# Bos taurus GGA1 (Golgi associated, gamma adaptin ear containing, ARF binding protein 1) [F6RN30]

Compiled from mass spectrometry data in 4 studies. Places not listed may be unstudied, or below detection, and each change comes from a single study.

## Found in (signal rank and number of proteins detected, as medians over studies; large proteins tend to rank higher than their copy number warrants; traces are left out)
rumen epithelium — rank 1800 of 3000 (1 study)
kidney — rank 2400 of 5200 (1 study)
myoblasts — rank 2600 of 4800 (1 study)
anterior pituitary — rank 2400 of 3800 (1 study)